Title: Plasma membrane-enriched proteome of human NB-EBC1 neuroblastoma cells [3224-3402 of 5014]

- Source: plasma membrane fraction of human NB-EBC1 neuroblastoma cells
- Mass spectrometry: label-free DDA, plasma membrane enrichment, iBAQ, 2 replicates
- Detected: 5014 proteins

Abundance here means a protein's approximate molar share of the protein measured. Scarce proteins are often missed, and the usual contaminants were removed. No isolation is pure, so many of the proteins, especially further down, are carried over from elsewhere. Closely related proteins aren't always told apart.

3224. PPP4C, Serine/threonine-protein phosphatase 4 catalytic subunit: 10 ppm, usual location: cytoplasm and nucleus
3225. TYW1, S-adenosyl-L-methionine-dependent tRNA 4-demethylwyosine synthase TYW1: 10 ppm
3226. RNF11, RING finger protein 11: 10 ppm, usual location: early endosome and recycling endosome
3227. CHPF2, Chondroitin sulfate glucuronyltransferase: 10 ppm, usual location: Golgi
3228. AASDHPPT, L-aminoadipate-semialdehyde dehydrogenase-phosphopantetheinyl transferase: 10 ppm, usual location: cytoplasm and cytosol
3229. SLC16A2, Monocarboxylate transporter 8: 10 ppm, usual location: cell membrane and apical cell membrane
3230. GNL3, Guanine nucleotide-binding protein-like 3: 10 ppm, usual location: nucleus and nucleolus
3231. TRIP4, Activating signal cointegrator 1: 9.9 ppm, usual location: nucleus and cytoplasm
3232. RIC8A, Chaperone Ric-8A: 9.9 ppm, usual location: cytoplasm and cell cortex
3233. FUCA1, Tissue alpha-L-fucosidase: 9.9 ppm, usual location: lysosome
3234. BLOC1S6, Biogenesis of lysosome-related organelles complex 1 subunit 6: 9.9 ppm, usual location: cytoplasm and membrane
3235. GALK1, Galactokinase: 9.9 ppm
3236. NAA60, N-alpha-acetyltransferase 60: 9.9 ppm, usual location: Golgi
3237. ZC3H15, Zinc finger CCCH domain-containing protein 15: 9.9 ppm, usual location: cytoplasm and nucleus
3238. PTCH1, Protein patched homolog 1: 9.9 ppm, usual location: cell membrane
3239. CDK16, Cyclin-dependent kinase 16: 9.9 ppm, usual location: cytoplasm and cytoplasmic vesicle
3240. RUFY3, Protein RUFY3: 9.8 ppm, usual location: cytoplasm and endomembrane system
3241. DDX19A, ATP-dependent RNA helicase DDX19A: 9.8 ppm, usual location: cytoplasm and nucleus
3242. PEX16, Peroxisomal membrane protein PEX16: 9.8 ppm, usual location: peroxisome
3243. SLC25A46, Mitochondrial outer membrane protein SLC25A46: 9.8 ppm, usual location: mitochondrion
3244. TELO2, Telomere length regulation protein TEL2 homolog: 9.8 ppm, usual location: cytoplasm and membrane
3245. LNPEP, Leucyl-cystinyl aminopeptidase: 9.8 ppm, usual location: cell membrane and secreted
3246. RBM25, RNA-binding protein 25: 9.7 ppm, usual location: nucleus and cytoplasm
3247. ST8SIA3, Alpha-N-acetylneuraminate alpha-2,8-sialyltransferase ST8SIA3: 9.7 ppm, usual location: Golgi
3248. AHCYL1, S-adenosylhomocysteine hydrolase-like protein 1: 9.7 ppm, usual location: endoplasmic reticulum and cytoplasm
3249. COG1, Conserved oligomeric Golgi complex subunit 1: 9.7 ppm, usual location: Golgi
3250. EXOSC4, Exosome complex component RRP41: 9.7 ppm, usual location: cytoplasm and nucleus
3251. ME2, NAD-dependent malic enzyme, mitochondrial: 9.7 ppm, usual location: mitochondrion
3252. UPF1, Regulator of nonsense transcripts 1: 9.7 ppm, usual location: cytoplasm and p-body
3253. ETNK1, Ethanolamine kinase 1: 9.7 ppm, usual location: cytoplasm
3254. PYM1, Partner of Y14 and mago: 9.7 ppm, usual location: cytoplasm and nucleus
3255. GNL3L, Guanine nucleotide-binding protein-like 3-like protein: 9.7 ppm, usual location: nucleus and nucleolus
3256. SNX9, Sorting nexin-9: 9.7 ppm, usual location: cytoplasmic vesicle membrane and cell membrane
3257. PGP, Glycerol-3-phosphate phosphatase: 9.7 ppm
3258. TMCC3, Transmembrane and coiled-coil domain protein 3: 9.7 ppm, usual location: endoplasmic reticulum
3259. LRCH1, Leucine-rich repeat and calponin homology domain-containing protein 1: 9.7 ppm, usual location: cytoplasm
3260. CMAS, N-acylneuraminate cytidylyltransferase: 9.6 ppm, usual location: nucleus
3261. UBXN6, UBX domain-containing protein 6: 9.6 ppm, usual location: cytoplasm and cytosol
3262. RTCA, RNA 3'-terminal phosphate cyclase: 9.6 ppm, usual location: nucleus and nucleoplasm
3263. JAM2, Junctional adhesion molecule B: 9.6 ppm, usual location: cell membrane and cell junction
3264. DGKB, Diacylglycerol kinase beta: 9.6 ppm, usual location: postsynaptic cell membrane and cell membrane
3265. SMARCE1, SWI/SNF-related matrix-associated actin-dependent regulator of chromatin subfamily E member 1: 9.6 ppm, usual location: nucleus
3266. ARMCX3, Armadillo repeat-containing X-linked protein 3: 9.6 ppm, usual location: mitochondrion and cytoplasm
3267. BIRC6, Dual E2 ubiquitin-conjugating enzyme/E3 ubiquitin-protein ligase BIRC6: 9.6 ppm, usual location: Golgi and endosome
3268. LRCH2, Leucine-rich repeat and calponin homology domain-containing protein 2: 9.6 ppm
3269. TRIM32, E3 ubiquitin-protein ligase TRIM32: 9.6 ppm, usual location: cytoplasm and mitochondrion
3270. MMS19, MMS19 nucleotide excision repair protein homolog: 9.6 ppm, usual location: nucleus and cytoplasm
3271. HNRNPDL, Heterogeneous nuclear ribonucleoprotein D-like: 9.5 ppm, usual location: nucleus and cytoplasm
3272. VIP, VIP peptides: 9.5 ppm, usual location: secreted
3273. MRPS22, Small ribosomal subunit protein mS22: 9.5 ppm, usual location: mitochondrion
3274. PARVB, Beta-parvin: 9.5 ppm, usual location: cell junction and focal adhesion
3275. ABHD6, Monoacylglycerol lipase ABHD6: 9.5 ppm, usual location: late endosome membrane and lysosome
3276. NGLY1, Peptide-N(4)-(N-acetyl-beta-glucosaminyl)asparagine amidase: 9.5 ppm, usual location: cytoplasm
3277. GGCX, Vitamin K-dependent gamma-carboxylase: 9.5 ppm, usual location: endoplasmic reticulum
3278. AAMP, Angio-associated migratory cell protein: 9.5 ppm, usual location: cell membrane and cytoplasm
3279. PMPCB, Mitochondrial-processing peptidase subunit beta: 9.5 ppm, usual location: mitochondrion
3280. PPID, Peptidyl-prolyl cis-trans isomerase D: 9.4 ppm, usual location: cytoplasm and nucleus
3281. SMPD4, Sphingomyelin phosphodiesterase 4: 9.4 ppm, usual location: endoplasmic reticulum and Golgi
3282. APRT, Adenine phosphoribosyltransferase: 9.4 ppm, usual location: cytoplasm
3283. HSP90AB4P, Putative heat shock protein HSP 90-beta 4: 9.4 ppm, usual location: cytoplasm
3284. MAPK8, Mitogen-activated protein kinase 8: 9.4 ppm, usual location: cytoplasm and nucleus
3285. TCAF1, TRPM8 channel-associated factor 1: 9.3 ppm, usual location: cell membrane
3286. RRP12, RRP12-like protein: 9.3 ppm, usual location: nucleus and nucleolus
3287. CCDC12, Coiled-coil domain-containing protein 12: 9.3 ppm
3288. UBR4, E3 ubiquitin-protein ligase UBR4: 9.3 ppm, usual location: cytoplasm and cytoskeleton
3289. PIGL, N-acetylglucosaminyl-phosphatidylinositol de-N-acetylase: 9.3 ppm, usual location: endoplasmic reticulum
3290. LIX1L, LIX1-like protein: 9.3 ppm
3291. ERBIN, Erbin: 9.3 ppm, usual location: cell junction and hemidesmosome
3292. SERINC3, Serine incorporator 3: 9.3 ppm, usual location: cell membrane and Golgi
3293. ARRDC3, Arrestin domain-containing protein 3: 9.3 ppm, usual location: cytoplasm and cell membrane
3294. CROT, Peroxisomal carnitine O-octanoyltransferase: 9.3 ppm, usual location: peroxisome
3295. GPX1, Glutathione peroxidase 1: 9.3 ppm, usual location: cytoplasm and mitochondrion
3296. MICU1, Calcium uptake protein 1, mitochondrial: 9.3 ppm, usual location: mitochondrion
3297. PDXDC1, Pyridoxal-dependent decarboxylase domain-containing protein 1: 9.3 ppm
3298. G6PD, Glucose-6-phosphate 1-dehydrogenase: 9.2 ppm, usual location: cytoplasm and cytosol
3299. MTX1, Metaxin-1: 9.2 ppm, usual location: membrane and mitochondrion
3300. SEPTIN3, Neuronal-specific septin-3: 9.2 ppm, usual location: cytoplasm and cytoskeleton
3301. USP20, Ubiquitin carboxyl-terminal hydrolase 20: 9.2 ppm, usual location: cytoplasm and endoplasmic reticulum
3302. TRAF4, TNF receptor-associated factor 4: 9.2 ppm, usual location: cytoplasm and nucleus
3303. NRBF2, Nuclear receptor-binding factor 2: 9.2 ppm, usual location: nucleus and cytoplasm
3304. PLEKHH3, Pleckstrin homology domain-containing family H member 3: 9.2 ppm
3305. GPSM1, G-protein-signaling modulator 1: 9.2 ppm, usual location: cytoplasm and cytosol
3306. TAMM41, Phosphatidate cytidylyltransferase, mitochondrial: 9.2 ppm, usual location: mitochondrion
3307. RCOR2, REST corepressor 2: 9.2 ppm, usual location: nucleus
3308. LMBR1, Limb region 1 protein homolog: 9.1 ppm, usual location: membrane
3309. RPS6KA6, Ribosomal protein S6 kinase alpha-6: 9.1 ppm, usual location: cytoplasm and cytosol
3310. NUP160, Nuclear pore complex protein Nup160: 9.1 ppm, usual location: nucleus and nuclear pore complex
3311. DDX42, ATP-dependent RNA helicase DDX42: 9.1 ppm, usual location: cytoplasm and nucleus
3312. NCAPH, Condensin complex subunit 2: 9.1 ppm, usual location: nucleus and cytoplasm
3313. ST7, Suppressor of tumorigenicity 7 protein: 9.1 ppm, usual location: membrane
3314. SH3BGRL2, SH3 domain-binding glutamic acid-rich-like protein 2: 9.1 ppm, usual location: nucleus
3315. PPIL1, Peptidyl-prolyl cis-trans isomerase-like 1: 9 ppm, usual location: nucleus
3316. ACTR3B, Actin-related protein 3B: 9 ppm, usual location: cytoplasm and cytoskeleton
3317. CRYZL1, Quinone oxidoreductase-like protein 1: 9 ppm, usual location: early endosome
3318. DARS2, Aspartate--tRNA ligase, mitochondrial: 9 ppm, usual location: mitochondrion
3319. CLTB, Clathrin light chain B: 9 ppm, usual location: cytoplasmic vesicle membrane and membrane
3320. LAP3, Cytosol aminopeptidase: 9 ppm, usual location: cytoplasm
3321. VPS35L, VPS35 endosomal protein-sorting factor-like: 9 ppm, usual location: membrane and endosome
3322. CHCHD6, MICOS complex subunit MIC25: 9 ppm, usual location: mitochondrion
3323. CSTF2, Cleavage stimulation factor subunit 2: 9 ppm, usual location: nucleus
3324. BAZ1B, Tyrosine-protein kinase BAZ1B: 9 ppm, usual location: nucleus
3325. PPP6R2, Serine/threonine-protein phosphatase 6 regulatory subunit 2: 8.9 ppm, usual location: cytoplasm
3326. LUC7L2, Putative RNA-binding protein Luc7-like 2: 8.9 ppm, usual location: nucleus and nucleoplasm
3327. AKTIP, AKT-interacting protein: 8.9 ppm, usual location: cytoplasm and cell membrane
3328. NACAD, NAC-alpha domain-containing protein 1: 8.9 ppm, usual location: cytoplasm and nucleus
3329. SMC3, Structural maintenance of chromosomes protein 3: 8.9 ppm, usual location: nucleus and chromosome
3330. PRPF31, U4/U6 small nuclear ribonucleoprotein Prp31: 8.9 ppm, usual location: nucleus and cajal body
3331. TMEM151B, Transmembrane protein 151B: 8.9 ppm, usual location: membrane
3332. TYMS, Thymidylate synthase: 8.9 ppm, usual location: nucleus and cytoplasm
3333. CIRBP, Cold-inducible RNA-binding protein: 8.9 ppm, usual location: nucleus and nucleoplasm
3334. RAD23A, UV excision repair protein RAD23 homolog A: 8.9 ppm, usual location: nucleus
3335. MARK3, MAP/microtubule affinity-regulating kinase 3: 8.9 ppm, usual location: cell membrane and cell projection
3336. NOVA2, RNA-binding protein Nova-2: 8.9 ppm, usual location: nucleus
3337. TDRKH, Tudor and KH domain-containing protein: 8.9 ppm, usual location: cytoplasm and mitochondrion
3338. TBC1D24, TBC1 domain family member 24: 8.8 ppm, usual location: cell membrane and cytoplasm
3339. RPS6KA3, Ribosomal protein S6 kinase alpha-3: 8.8 ppm, usual location: nucleus and cytoplasm
3340. PIK3C3, Phosphatidylinositol 3-kinase catalytic subunit type 3: 8.8 ppm, usual location: midbody and late endosome
3341. CNOT11, CCR4-NOT transcription complex subunit 11: 8.8 ppm, usual location: cytoplasm and nucleus
3342. PGAP6, Post-GPI attachment to proteins factor 6: 8.8 ppm, usual location: cell membrane and lysosome
3343. BCHE, Cholinesterase: 8.8 ppm, usual location: secreted
3344. CCDC28B, Coiled-coil domain-containing protein 28B: 8.8 ppm, usual location: cytoplasm and cytoskeleton
3345. PLD2, Phospholipase D2: 8.8 ppm, usual location: cell membrane
3346. ADGRE5, Adhesion G protein-coupled receptor E5: 8.8 ppm, usual location: cell membrane and secreted
3347. PRMT3, Protein arginine N-methyltransferase 3: 8.8 ppm, usual location: cytoplasm and cytosol
3348. WASHC2A, WASH complex subunit 2A: 8.7 ppm, usual location: early endosome membrane and cell membrane
3349. GYS1, Glycogen [starch] synthase, muscle: 8.7 ppm
3350. SHMT2, Serine hydroxymethyltransferase, mitochondrial: 8.7 ppm, usual location: mitochondrion and cytoplasm
3351. LARP4, La-related protein 4: 8.7 ppm, usual location: cytoplasm and stress granule
3352. HOMER1, Homer protein homolog 1: 8.7 ppm, usual location: cytoplasm and postsynaptic density
3353. BPNT1, 3'(2'),5'-bisphosphate nucleotidase 1: 8.7 ppm
3354. ATP8B2, Phospholipid-transporting ATPase ID: 8.7 ppm, usual location: cell membrane and endoplasmic reticulum
3355. CMIP, C-Maf-inducing protein: 8.7 ppm, usual location: nucleus and cytoplasm
3356. COX15, Heme A synthase COX15: 8.7 ppm, usual location: mitochondrion
3357. CDC23, Cell division cycle protein 23 homolog: 8.7 ppm
3358. SERPINB6, Serpin B6: 8.7 ppm, usual location: cytoplasm
3359. POMT2, Protein O-mannosyl-transferase 2: 8.7 ppm, usual location: endoplasmic reticulum
3360. RAB11FIP2, Rab11 family-interacting protein 2: 8.6 ppm, usual location: cell projection and phagocytic cup
3361. NELL2, Protein kinase C-binding protein NELL2: 8.6 ppm, usual location: secreted
3362. ORMDL2, ORM1-like protein 2: 8.6 ppm, usual location: endoplasmic reticulum
3363. TTC27, Tetratricopeptide repeat protein 27: 8.6 ppm
3364. PXK, PX domain-containing protein kinase-like protein: 8.6 ppm, usual location: cytoplasm and cell membrane
3365. ABCB7, Iron-sulfur clusters transporter ABCB7, mitochondrial: 8.6 ppm, usual location: mitochondrion
3366. SNRPA, U1 small nuclear ribonucleoprotein A: 8.6 ppm, usual location: nucleus
3367. ADAR, Double-stranded RNA-specific adenosine deaminase: 8.6 ppm, usual location: cytoplasm and nucleus
3368. PIP4K2A, Phosphatidylinositol 5-phosphate 4-kinase type-2 alpha: 8.6 ppm, usual location: cell membrane and nucleus
3369. NOP2, 28S rRNA (cytosine(4447)-C(5))-methyltransferase: 8.6 ppm, usual location: nucleus and nucleolus
3370. DHRS4/DHRS4L1, Dehydrogenase/reductase SDR family member 4: 8.6 ppm, usual location: peroxisome and nucleus
3371. SUCLG1, Succinate--CoA ligase [ADP/GDP-forming] subunit alpha, mitochondrial: 8.5 ppm, usual location: mitochondrion
3372. C1orf21, Uncharacterized protein C1orf21: 8.5 ppm
3373. SLC10A7, Sodium/bile acid cotransporter 7: 8.5 ppm, usual location: cell membrane and endoplasmic reticulum
3374. HNRNPH2, Heterogeneous nuclear ribonucleoprotein H2: 8.5 ppm, usual location: nucleus and nucleoplasm
3375. SEZ6L, Seizure 6-like protein: 8.5 ppm, usual location: endoplasmic reticulum
3376. TMEM147, BOS complex subunit TMEM147: 8.5 ppm, usual location: endoplasmic reticulum and nucleus
3377. GMPPB, Mannose-1-phosphate guanylyltransferase catalytic subunit beta: 8.5 ppm, usual location: cytoplasm
3378. UNC45A, Protein unc-45 homolog A: 8.5 ppm, usual location: cytoplasm and perinuclear region
3379. SCFD2, Sec1 family domain-containing protein 2: 8.5 ppm
3380. KIFC1, Kinesin-like protein KIFC1: 8.4 ppm, usual location: nucleus and cytoplasm
3381. LZTR1, Leucine-zipper-like transcriptional regulator 1: 8.4 ppm, usual location: endomembrane system and recycling endosome
3382. PAFAH2, Platelet-activating factor acetylhydrolase 2, cytoplasmic: 8.4 ppm, usual location: cytoplasm and membrane
3383. MYORG, Myogenesis-regulating glycosidase: 8.4 ppm, usual location: nucleus and endoplasmic reticulum
3384. STRIP1, Striatin-interacting protein 1: 8.4 ppm, usual location: cytoplasm
3385. DLG3, Disks large homolog 3: 8.4 ppm
3386. CPXM1, Probable carboxypeptidase X1: 8.4 ppm, usual location: secreted
3387. GMEB1, Glucocorticoid modulatory element-binding protein 1: 8.4 ppm, usual location: nucleus and cytoplasm
3388. KCNH1, Voltage-gated delayed rectifier potassium channel KCNH1: 8.4 ppm, usual location: cell membrane and nucleus
3389. TMEM260, Protein O-mannosyl-transferase TMEM260: 8.4 ppm, usual location: endoplasmic reticulum and membrane
3390. UBE2G1, Ubiquitin-conjugating enzyme E2 G1: 8.4 ppm
3391. GALNT6, Polypeptide N-acetylgalactosaminyltransferase 6: 8.4 ppm, usual location: Golgi
3392. SPC24, Kinetochore protein Spc24: 8.4 ppm, usual location: nucleus and chromosome
3393. DIPK1B, Divergent protein kinase domain 1B: 8.4 ppm, usual location: endoplasmic reticulum
3394. NEO1, Neogenin: 8.4 ppm, usual location: cell membrane
3395. PACSIN2, Protein kinase C and casein kinase substrate in neurons protein 2: 8.4 ppm, usual location: cytoplasm and cytoskeleton
3396. SMARCB1, SWI/SNF-related matrix-associated actin-dependent regulator of chromatin subfamily B member 1: 8.4 ppm, usual location: nucleus
3397. FUBP3, Far upstream element-binding protein 3: 8.4 ppm, usual location: nucleus
3398. SLC7A4, Cationic amino acid transporter 4: 8.3 ppm, usual location: membrane
3399. LPP, Lipoma-preferred partner: 8.3 ppm, usual location: nucleus and cytoplasm
3400. FAM136A, Protein FAM136A: 8.3 ppm
3401. FOXRED2, FAD-dependent oxidoreductase domain-containing protein 2: 8.3 ppm, usual location: endoplasmic reticulum
3402. ACVR1, Activin receptor type-1: 8.3 ppm, usual location: membrane